GSVIVT00031140001 Small ribosomal subunit protein eS1y in Vitis vinifera [A7Q5X9]

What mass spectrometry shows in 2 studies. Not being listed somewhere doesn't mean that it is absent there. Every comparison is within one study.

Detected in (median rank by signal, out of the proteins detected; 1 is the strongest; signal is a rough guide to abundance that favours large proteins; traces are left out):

* leaf petiole (Vitis vinifera with Grapevine red blotch virus)	#100 of 4000 (1 study)
* leaf petiole	#130 of 3900 (1 study)
* young leaf (Vitis vinifera with Grapevine red blotch virus)	#280 of 2400 (1 study)
* young leaf	#330 of 2400 (1 study)
* berry skin	#220 of 1000 (1 study)
* berry skin (Vitis vinifera with Vitis berlandieri with Vitis riparia)	#230 of 1000 (1 study)
* leaf (Vitis vinifera with Grapevine red blotch virus)	#560 of 3000 (1 study)
* leaf	#600 of 2900 (1 study)
* berry skin (Vitis vinifera with Vitis labrusca)	#490 of 820 (1 study)